**Escherichia coli formatotrophs with C. necator formate dehydrogenase versus Pseudomonas FDH strain during mevalonate production**

Synthetic formatotrophic Escherichia coli strains grow on formate via the reductive glycine pathway and need a formate dehydrogenase (FDH) to make NADH for energy. The K4e strain uses a Pseudomonas sp. NAD-dependent FDH, while K4M-derived strains instead express the faster, molybdenum-dependent multi-subunit FDH of Cupriavidus necator (fdsGBACD) from an IPTG-inducible plasmid; several of these strains were isolated after short adaptive evolution and carry rpoC and lac operator mutations. All strains carried an IPTG-induced mevalonate pathway plasmid and were sampled during mevalonate production.

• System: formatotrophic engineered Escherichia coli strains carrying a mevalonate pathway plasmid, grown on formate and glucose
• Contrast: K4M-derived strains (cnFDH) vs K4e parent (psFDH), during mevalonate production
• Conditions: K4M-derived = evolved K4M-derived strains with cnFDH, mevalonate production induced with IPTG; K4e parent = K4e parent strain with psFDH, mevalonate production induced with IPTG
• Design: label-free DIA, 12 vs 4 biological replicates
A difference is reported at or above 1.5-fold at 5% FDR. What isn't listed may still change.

Of 1325 proteins tested, 64 were higher and 48 lower in “K4M-derived” than in “K4e parent”.

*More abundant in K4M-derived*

| Gene name | Description | Fold change | Same direction in |
| --- | --- | --- | --- |
| fdsA | Formate dehydrogenase | 230× | 12/12 |
| proV | Glycine betaine/L-proline transport ATP-binding protein ProV | 16× | 12/12 |
| malK | Maltose/maltodextrin import ATP-binding protein MalK | 13× | 12/12 |
| fdsB | NAD-dependent formate dehydrogenase beta subunit | 11× | 12/12 |
| cirA | Colicin I receptor | 10× | 12/12 |
| malM | Maltose operon periplasmic protein | 8.4× | 12/12 |
| mukB | Chromosome partition protein MukB | 6.2× | 12/12 |
| lacI | Lactose operon repressor | 6.1× | 12/12 |
| putA | Bifunctional protein PutA | 5.5× | 12/12 |
| dnaA | Chromosomal replication initiator protein DnaA | 5.2× | 12/12 |
| hisH | Imidazole glycerol phosphate synthase subunit HisH | 4.9× | 12/12 |
| malE | Maltose-binding periplasmic protein | 4.6× | 12/12 |
| proX | Glycine betaine-binding periplasmic protein | 4.6× | 12/12 |
| prpB | Methylisocitrate lyase | 4.1× | 12/12 |
| exbB | Biopolymer transport protein ExbB | 3.8× | 12/12 |
| hisF | Imidazole glycerol phosphate synthase subunit HisF | 3.8× | 12/12 |
| prpD | 2-methylcitrate dehydratase | 3.6× | 12/12 |
| deaD | ATP-dependent RNA helicase DeaD | 3.5× | 12/12 |
| ompF | Outer membrane protein F | 3.3× | 12/12 |
| cysB | HTH-type transcriptional regulator CysB | 3.3× | 12/12 |
| fadB | Fatty acid oxidation complex subunit alpha | 3.3× | 12/12 |
| fepA | Ferrienterobactin receptor | 3.2× | 12/12 |
| nagE | PTS system N-acetylglucosamine-specific EIICBA component | 3.2× | 12/12 |
| metF | 5,10-methylenetetrahydrofolate reductase | 3.1× | 12/12 |
| mgtA | Magnesium-transporting ATPase, P-type 1 | 3.1× | 12/12 |
| acrA | Multidrug efflux pump subunit AcrA | 2.9× | 12/12 |
| clpA | ATP-dependent Clp protease ATP-binding subunit ClpA | 2.8× | 12/12 |
| hisC | Histidinol-phosphate aminotransferase | 2.7× | 12/12 |
| thiF | Sulfur carrier protein ThiS adenylyltransferase | 2.7× | 12/12 |
| metI | D-methionine transport system permease protein MetI | 2.7× | 12/12 |
| metQ | D-methionine-binding lipoprotein MetQ | 2.6× | 12/12 |
| pspA | Phage shock protein A | 2.6× | 12/12 |
| mukE | Chromosome partition protein MukE | 2.5× | 12/12 |
| entB | Isochorismatase | 2.5× | 12/12 |
| acrB | Multidrug efflux pump subunit AcrB | 2.5× | 12/12 |
| iscR | HTH-type transcriptional regulator IscR | 2.4× | 12/12 |
| moaC | Cyclic pyranopterin monophosphate synthase accessory protein | 2.4× | 12/12 |
| thiE | Thiamine-phosphate synthase | 2.3× | 12/12 |
| oppA | Periplasmic oligopeptide-binding protein | 2.1× | 12/12 |
| argE | Acetylornithine deacetylase | 2.1× | 12/12 |
| thrA | Bifunctional aspartokinase/homoserine dehydrogenase 1 | 2.1× | 12/12 |
| pyrB | Aspartate carbamoyltransferase catalytic chain | 2× | 12/12 |
| cyoA | Cytochrome bo(3) ubiquinol oxidase subunit 2 | 2× | 12/12 |
| nlpA | Lipoprotein 28 | 1.9× | 12/12 |
| bamC | Outer membrane protein assembly factor BamC | 1.9× | 12/12 |
| pheT | Phenylalanine--tRNA ligase beta subunit | 1.9× | 12/12 |
| hisJ | Histidine-binding periplasmic protein | 1.9× | 12/12 |
| cyoB | Cytochrome bo(3) ubiquinol oxidase subunit 1 | 1.8× | 12/12 |
| galU | UTP--glucose-1-phosphate uridylyltransferase | 1.8× | 12/12 |
| clpX | ATP-dependent Clp protease ATP-binding subunit ClpX | 1.8× | 12/12 |
| artJ | ABC transporter arginine-binding protein 1 | 1.7× | 12/12 |
| argG | Argininosuccinate synthase | 1.7× | 12/12 |
| nrdA | Ribonucleoside-diphosphate reductase 1 subunit alpha | 1.7× | 12/12 |
| pyrI | Aspartate carbamoyltransferase regulatory chain | 1.7× | 12/12 |
| glnA | Glutamine synthetase | 1.6× | 12/12 |
| ftsZ | Cell division protein FtsZ | 1.6× | 12/12 |
| yajC | UPF0092 membrane protein YajC | 1.6× | 12/12 |
| thrC | Threonine synthase | 1.6× | 12/12 |
| nuoG | NADH-quinone oxidoreductase subunit G | 1.6× | 12/12 |
| moaB | Molybdenum cofactor biosynthesis protein B | 1.5× | 12/12 |
| pepA | Cytosol aminopeptidase | 1.5× | 12/12 |

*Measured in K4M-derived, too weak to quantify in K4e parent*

| Gene | Name | Replicates detected |
| --- | --- | --- |
| fdsG | NAD-dependent formate dehydrogenase gamma subunit | 12/12 |
| fdhD | Sulfur carrier protein FdhD | 12/12 |
| fdsD | NAD-dependent formate dehydrogenase delta subunit | 11/12 |

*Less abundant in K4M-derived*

| Symbol | Protein name | Fold change | Same direction in |
| --- | --- | --- | --- |
| ulaF | L-ribulose-5-phosphate 4-epimerase UlaF | 170× | 4/4 |
| ulaD | 3-keto-L-gulonate-6-phosphate decarboxylase UlaD | 110× | 3/3 |
| gadA | Glutamate decarboxylase alpha | 11× | 10/10 |
| rmf | Ribosome modulation factor | 10× | 11/11 |
| hdeB | Acid stress chaperone HdeB | 10× | 12/12 |
| lacA | Galactoside O-acetyltransferase | 9.9× | 11/11 |
| gadB | Glutamate decarboxylase beta | 9.5× | 12/12 |
| ydcH | Uncharacterized protein YdcH | 8.2× | 4/4 |
| mdtE | Multidrug resistance protein MdtE | 8× | 10/10 |
| folM | Dihydrofolate reductase FolM | 4.8× | 5/5 |
| cspA | Cold shock protein CspA | 4.3× | 12/12 |
| rpmD | 50S ribosomal protein L30 | 4.2× | 12/12 |
| sodB | Superoxide dismutase | 4.1× | 12/12 |
| lacZ | Beta-galactosidase | 3.9× | 12/12 |
| phnA | Protein PhnA | 3.7× | 12/12 |
| clpB | Chaperone protein ClpB | 3.4× | 12/12 |
| yjbR | Uncharacterized protein YjbR | 3.3× | 8/8 |
| kdsD | Arabinose 5-phosphate isomerase KdsD | 2.8× | 12/12 |
| yahK | Aldehyde reductase YahK | 2.8× | 12/12 |
| rpmE | 50S ribosomal protein L31 | 2.3× | 12/12 |
| rpsT | 30S ribosomal protein S20 | 2.3× | 12/12 |
| dkgB | 2,5-diketo-D-gluconic acid reductase B | 2.3× | 12/12 |
| dps | DNA protection during starvation protein | 2.3× | 12/12 |
| hslU | ATP-dependent protease ATPase subunit HslU | 2.2× | 12/12 |
| dnaK | Chaperone protein DnaK | 2.2× | 12/12 |
| uspA | Universal stress protein A | 2.1× | 12/12 |
| prlC | Oligopeptidase A | 2.1× | 12/12 |
| gcvH | Glycine cleavage system H protein | 2.1× | 12/12 |
| pflB | Formate acetyltransferase 1 | 2.1× | 12/12 |
| rpmA | 50S ribosomal protein L27 | 2.1× | 12/12 |
| katG | Catalase-peroxidase | 2.1× | 12/12 |
| hslV | ATP-dependent protease subunit HslV | 2× | 12/12 |
| yhbY | RNA-binding protein YhbY | 2× | 12/12 |
| rpsQ | 30S ribosomal protein S17 | 1.9× | 12/12 |
| pykF | Pyruvate kinase I | 1.9× | 12/12 |
| glnS | Glutamine--tRNA ligase | 1.8× | 12/12 |
| sucD | Succinyl-CoA ligase | 1.8× | 12/12 |
| rpiA | Ribose-5-phosphate isomerase A | 1.8× | 12/12 |
| htpG | Chaperone protein HtpG | 1.7× | 12/12 |
| acnB | Aconitate hydratase 2 | 1.7× | 12/12 |
| rplY | 50S ribosomal protein L25 | 1.7× | 12/12 |
| yiaF | Uncharacterized protein YiaF | 1.7× | 12/12 |
| hslO | 33 kDa chaperonin | 1.7× | 12/12 |
| sucC | Succinyl-CoA ligase | 1.7× | 12/12 |
| rmlA1 | Glucose-1-phosphate thymidylyltransferase 1 | 1.7× | 12/12 |
| grpE | Protein GrpE | 1.6× | 12/12 |
| rplF | 50S ribosomal protein L6 | 1.5× | 12/12 |
| rpsJ | 30S ribosomal protein S10 | 1.5× | 12/12 |

The C. necator FDH subunits (fdsA, fdsB, fdsG, fdsD) are the clearest gains, while the lac operon products lacZ and lacA fall, consistent with extra lac repressor (lacI, which rises) supplied by the FDH plasmid. Acid-stress proteins (gadA, gadB, hdeB) and the ula operon are lower in the cnFDH strains. The strains differ in genetic background and evolutionary history beyond the FDH swap, so changes such as those in maltose, proline/glycine betaine and histidine genes need not be caused by the enzyme itself.